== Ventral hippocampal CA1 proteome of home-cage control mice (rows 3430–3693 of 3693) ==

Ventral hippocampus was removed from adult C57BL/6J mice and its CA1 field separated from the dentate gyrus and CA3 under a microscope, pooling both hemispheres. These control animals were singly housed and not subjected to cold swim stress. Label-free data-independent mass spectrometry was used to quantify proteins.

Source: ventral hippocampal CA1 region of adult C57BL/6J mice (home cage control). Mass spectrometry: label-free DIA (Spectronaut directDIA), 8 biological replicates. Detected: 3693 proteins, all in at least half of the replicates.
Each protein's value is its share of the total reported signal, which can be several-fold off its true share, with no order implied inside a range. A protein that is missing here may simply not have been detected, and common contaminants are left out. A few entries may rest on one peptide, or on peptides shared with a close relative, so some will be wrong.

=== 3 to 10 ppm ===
Alpha- and gamma-adaptin-binding protein p34 (Aagab); ATP-dependent translocase ABCB1 (Abcb1a); ATP-binding cassette sub-family F member 1 (Abcf1); ATP-binding cassette sub-family F member 3 (Abcf3); Adhesion G protein-coupled receptor L2 (Adgrl2); Aftiphilin (Aftph); Alkyldihydroxyacetonephosphate synthase, peroxisomal (Agps); Cytosolic carboxypeptidase 1 (Agtpbp1); Aldehyde dehydrogenase family 3 member B1 (Aldh3b1); AMP deaminase 3 (Ampd3); Ankyrin repeat domain-containing protein 34B (Ankrd34b); AP-3 complex subunit beta-1 (Ap3b1); Adenomatous polyposis coli protein (Apc); Armadillo-like helical domain-containing protein 3 (Armh3); Splicing regulator ARVCF (Arvcf).
Aspartate beta-hydroxylase domain-containing protein 1 (Asphd1); Autophagy-related protein 16-1 (Atg16l1); Atlastin-3 (Atl3); BAG family molecular chaperone regulator 4 (Bag4); B-cell lymphoma/leukemia 11B (Bcl11b); Biglycan (Bgn); BH3-interacting domain death agonist (Bid); BMP/retinoic acid-inducible neural-specific protein 2 (Brinp2); BSD domain-containing protein 1 (Bsdc1); Protein BUD31 homolog (Bud31); Voltage-dependent L-type calcium channel subunit alpha-1C (Cacna1c); F-actin-uncapping protein LRRC16A (Carmil1); Mitochondrial potassium channel (Ccdc51); Girdin (Ccdc88a); Coiled-coil domain-containing protein 91 (Ccdc91).
Cerebral cavernous malformations protein 2 homolog (Ccm2); Parafibromin (Cdc73); CDKN2A-interacting protein (Cdkn2aip); Cadherin EGF LAG seven-pass G-type receptor 2 (Celsr2); Ceramide transfer protein (Cert1); Carboxylesterase 1C (Ces1c); Chromodomain-helicase-DNA-binding protein 4 (Chd4); Chromogranin-A (Chga); N-chimaerin (Chn1); Protein CLEC16A (Clec16a); C-type lectin domain family 2 member L (Clec2l); Chloride intracellular channel protein 6 (Clic6); CCR4-NOT transcription complex subunit 7 (Cnot7); Conserved oligomeric Golgi complex subunit 5 (Cog5); Collagen alpha-1(VI) chain (Col6a1).
COMM domain-containing protein 1 (Commd1); COMM domain-containing protein 5 (Commd5); Atypical kinase COQ8A, mitochondrial (Coq8a); Carnitine O-palmitoyltransferase 1, liver isoform (Cpt1a); Ceramide-1-phosphate transfer protein (Cptp); CBP80/20-dependent translation initiation factor (Ctif); Cytoplasmic tRNA 2-thiolation protein 2 (Ctu2); Protein CUSTOS (Custos); Copper homeostasis protein cutC homolog (Cutc); Netrin receptor DCC (Dcc); Desmin (Des); ATP-dependent RNA helicase DHX29 (Dhx29); Protein diaphanous homolog 1 (Diaph1); Protein diaphanous homolog 2 (Diaph2); Dedicator of cytokinesis protein 7 (Dock7).
Protein dpy-30 homolog (Dpy30); Dystrobrevin beta (Dtnb); Enhancer of mRNA-decapping protein 3 (Edc3); EH domain-containing protein 2 (Ehd2); Eukaryotic translation initiation factor 5B (Eif5b); Elongator complex protein 6 (Elp6); Echinoderm microtubule-associated protein-like 4 (Eml4); Bis(5'-adenosyl)-triphosphatase enpp4 (Enpp4); Erlin-1 (Erlin1); Exocyst complex component 6 (Exoc6); FAS-associated factor 1 (Faf1); Fas apoptotic inhibitory molecule 1 (Faim); Protein FAM163B (Fam163b); Fibulin-5 (Fbln5); UDP-glucose 4-epimerase (Gale).
Polypeptide N-acetylgalactosaminyltransferase 17 (Galnt17); Glutamine--fructose-6-phosphate aminotransferase [isomerizing] 1 (Gfpt1); GDNF family receptor alpha-2 (Gfra2); G protein-coupled receptor kinase 3 (Grk3); Metabotropic glutamate receptor 4 (Grm4); G-rich sequence factor 1 (Grsf1); Guanylate cyclase soluble subunit alpha-1 (Gucy1a1); Hyaluronan and proteoglycan link protein 2 (Hapln2); Histone deacetylase 1 (Hdac1); Histone deacetylase 2 (Hdac2); E3 ubiquitin-protein ligase HECTD1 (Hectd1); Porphobilinogen deaminase (Hmbs); High mobility group protein 20A (Hmg20a); High mobility group nucleosome-binding domain-containing protein 5 (Hmgn5); Homer protein homolog 3 (Homer3).
Immunoglobulin heavy constant mu (Ighm); Ras GTPase-activating-like protein IQGAP1 (Iqgap1); Integrin alpha-M (Itgam); Junctophilin-1 (Jph1); Junctophilin-3 (Jph3); Kazrin (Kazn); G protein-activated inward rectifier potassium channel 3 (Kcnj9); Kinesin-like protein KIFC2 (Kifc2); Kinesin light chain 4 (Klc4); Plastin-2 (Lcp1); E3 ubiquitin-protein ligase LRSAM1 (Lrsam1); Leucine zipper protein 1 (Luzp1); E3 ubiquitin-protein transferase MAEA (Maea); Melanoma-associated antigen D1 (Maged1); Matrilin-4 (Matn4).
Methyl-CpG-binding domain protein 3 (Mbd3); MTOR-associated protein MEAK7 (Meak7); Mid1-interacting protein 1 (Mid1ip1); Mitoguardin 1 (Miga1); Malonyl-CoA decarboxylase, mitochondrial (Mlycd); Large ribosomal subunit protein mL65 (Mrps30); Small ribosomal subunit protein mS35 (Mrps35); Myotubularin-related protein 12 (Mtmr12); Myb-binding protein 1A (Mybbp1a); Unconventional myosin-Ic (Myo1c); N-alpha-acetyltransferase 25, NatB auxiliary subunit (Naa25); N-acylneuraminate-9-phosphatase (Nanp); N-acyl-phosphatidylethanolamine-hydrolyzing phospholipase D (Napepld); Nuclear autoantigenic sperm protein (Nasp); NHS-like protein 2 (Nhsl2).
Nuclear protein localization protein 4 homolog (Nploc4); Neuropilin-2 (Nrp2); Cytosolic 5'-nucleotidase 3A (Nt5c3a); Nuclear mitotic apparatus protein 1 (Numa1); Nuclear pore complex protein Nup155 (Nup155); Nuclear pore complex protein Nup160 (Nup160); Nuclear pore membrane glycoprotein 210 (Nup210); Oxysterol-binding protein 2 (Osbp2); Oxysterol-binding protein-related protein 10 (Osbpl10); Osteoclast-stimulating factor 1 (Ostf1); OTU domain-containing protein 7A (Otud7a); OTU domain-containing protein 7B (Otud7b); Phosphofurin acidic cluster sorting protein 2 (Pacs2); Protein kinase C and casein kinase II substrate protein 3 (Pacsin3); Protein PALS1 (Pals1).
Neuroendocrine convertase 1 (Pcsk1); Sister chromatid cohesion protein PDS5 homolog B (Pds5b); Peroxisomal targeting signal 1 receptor (Pex5); Phosphorylase b kinase regulatory subunit alpha, skeletal muscle isoform (Phka1); Phosphatidylinositol 4-phosphate 5-kinase type-1 alpha (Pip5k1a); 85/88 kDa calcium-independent phospholipase A2 (Pla2g6); Pleckstrin homology domain-containing family G member 5 (Plekhg5); Pleiotropic regulator 1 (Plrg1); Plastin-1 (Pls1); Plexin-D1 (Plxnd1); Calcium/calmodulin-dependent protein kinase type 1B (Pnck); Patatin-like phospholipase domain-containing protein 6 (Pnpla6); Serum paraoxonase/arylesterase 2 (Pon2); Serine/threonine-protein phosphatase 4 catalytic subunit (Ppp4c); Protein PRRC1 (Prrc1).
Proteasome assembly chaperone 1 (Psmg1); Receptor-type tyrosine-protein phosphatase eta (Ptprj); Putative peptidyl-tRNA hydrolase PTRHD1 (Ptrhd1); Pumilio homolog 1 (Pum1); Ras-related protein Rab-22A (Rab22a); Ran-binding protein 6 (Ranbp6); Probable arginine--tRNA ligase, mitochondrial (Rars2); Histone-binding protein RBBP7 (Rbbp7); Rho family-interacting cell polarization regulator 1 (Ripor1); Regulator of MON1-CCZ1 complex (Rmc1); Regulation of nuclear pre-mRNA domain-containing protein 1A (Rprd1a); RWD domain-containing protein 2A (Rwdd2a); Sterile alpha motif domain-containing protein 14 (Samd14); Histone deacetylase complex subunit SAP18 (Sap18); Sec1 family domain-containing protein 2 (Scfd2).
Sodium channel regulatory subunit beta-3 (Scn3b); Short coiled-coil protein (Scoc); Succinate dehydrogenase assembly factor 2, mitochondrial (Sdhaf2); Protein transport protein Sec24A (Sec24a); Semaphorin-4A (Sema4a); Serpin H1 (Serpinh1); SH3 domain-binding protein 1 (Sh3bp1); Signal-induced proliferation-associated 1-like protein 3 (Sipa1l3); Superkiller complex protein 8 (Skic8); Solute carrier family 12 member 6 (Slc12a6); Sodium-dependent phosphate transporter 2 (Slc20a2); Solute carrier family 23 member 2 (Slc23a2); Sodium bicarbonate cotransporter 3 (Slc4a7); Slit homolog 1 protein (Slit1); SLIT and NTRK-like protein 3 (Slitrk3).
SWI/SNF-related matrix-associated actin-dependent regulator of chromatin subfamily A member 2 (Smarca2); SWI/SNF-related matrix-associated actin-dependent regulator of chromatin subfamily D member 1 (Smarcd1); Structural maintenance of chromosomes protein 1A (Smc1a); Structural maintenance of chromosomes protein 3 (Smc3); Guanine nucleotide exchange protein SMCR8 (Smcr8); SNF-related serine/threonine-protein kinase (Snrk); Sorting nexin-15 (Snx15); Son of sevenless homolog 1 (Sos1); Signal recognition particle receptor subunit alpha (Srpra); Signal transducer and activator of transcription 3 (Stat3); Serine/threonine-protein kinase 25 (Stk25); Syntaxin-4 (Stx4); Synapse-associated protein 1 (Syap1); Protein TANC1 (Tanc1); Threonine--tRNA ligase, mitochondrial (Tars2).
TBC1 domain family member 10A (Tbc1d10a); TBC1 domain family member 15 (Tbc1d15); Tubulin-specific chaperone E (Tbce); F-box-like/WD repeat-containing protein TBL1XR1 (Tbl1xr1); Transforming growth factor beta-1-induced transcript 1 protein (Tgfb1i1); Thrombospondin type-1 domain-containing protein 7A (Thsd7a); Tensin-3 (Tns3); E3 ubiquitin-protein ligase TRIP12 (Trip12); Gamma-tubulin complex component 3 (Tubgcp3); Ubiquitin-associated domain-containing protein 1 (Ubac1); E3 ubiquitin-protein ligase UBR1 (Ubr1); E3 ubiquitin-protein ligase UBR3 (Ubr3); Ufm1-specific protease 2 (Ufsp2); 2-hydroxyacylsphingosine 1-beta-galactosyltransferase (Ugt8); Netrin receptor UNC5C (Unc5c).
Ubiquitin carboxyl-terminal hydrolase 30 (Usp30); Ubiquitin carboxyl-terminal hydrolase 39 (Usp39); Vasodilator-stimulated phosphoprotein (Vasp); Vacuolar protein sorting-associated protein 4B (Vps4b); Vesicle transport through interaction with t-SNAREs homolog 1A (Vti1a); ATP-dependent zinc metalloprotease YME1L1 (Yme1l1); Ubiquitin thioesterase OTU1 (Yod1); CAAX prenyl protease 1 homolog (Zmpste24); Zinc finger SWIM domain-containing protein 8 (Zswim8); Protein zyg-11 homolog B (Zyg11b); Zinc finger ZZ-type and EF-hand domain-containing protein 1 (Zzef1).

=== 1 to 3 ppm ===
ADP-ribosylation factor 2 (Arf2); Rho GTPase-activating protein 12 (Arhgap12); Rho guanine nucleotide exchange factor 17 (Arhgef17); Rho guanine nucleotide exchange factor 25 (Arhgef25); Transcriptional regulator ATRX (Atrx); C2 domain-containing protein 5 (C2cd5); Guided entry of tail-anchored proteins factor CAMLG (Camlg); Cyclin-dependent kinase-like 5 (Cdkl5); Calsyntenin-3 (Clstn3); Metal transporter CNNM4 (Cnnm4); Cytoplasmic polyadenylation element-binding protein 4 (Cpeb4); Death domain-containing protein CRADD (Cradd); Autotaxin (Enpp2); Interleukin-1 receptor accessory protein-like 1 (Il1rapl1); Integrator complex subunit 3 (Ints3); Probable E3 ubiquitin-protein ligase IRF2BPL (Irf2bpl); Integrin beta-2 (Itgb2).
E3 ubiquitin-protein ligase KCMF1 (Kcmf1); A-type potassium channel modulatory protein KCNIP2 (Kcnip2); Potassium voltage-gated channel subfamily KQT member 3 (Kcnq3); Kinesin-like protein KIF3C (Kif3c); Kinase non-catalytic C-lobe domain-containing protein 1 (Kndc1); Laminin subunit alpha-1 (Lama1); Volume-regulated anion channel subunit LRRC8D (Lrrc8d); Mitogen-activated protein kinase kinase kinase kinase 2 (Map4k2); Cytosolic 5'-nucleotidase 1A (Nt5c1a); Prolyl 3-hydroxylase OGFOD1 (Ogfod1); PDZ and LIM domain protein 1 (Pdlim1); Pre-mRNA-processing factor 6 (Prpf6); Peripherin (Prph); Protein PRRC2C (Prrc2c); Polypyrimidine tract-binding protein 3 (Ptbp3); Tyrosine-protein phosphatase non-receptor type 1 (Ptpn1); GTP-binding protein REM 2 (Rem2).
Protein SON (Son); Spermatid perinuclear RNA-binding protein (Strbp); U2 snRNP-associated SURP motif-containing protein (U2surp); Ubiquitin-conjugating enzyme E2 Q1 (Ube2q1); WASH complex subunit 2 (Washc2); Serine/threonine-protein kinase WNK1 (Wnk1); Tyrosine-protein kinase Yes (Yes1); Zinc finger and BTB domain-containing protein 18 (Zbtb18).

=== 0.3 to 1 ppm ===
Neuronal tyrosine-phosphorylated phosphoinositide-3-kinase adapter 2 (Nyap2).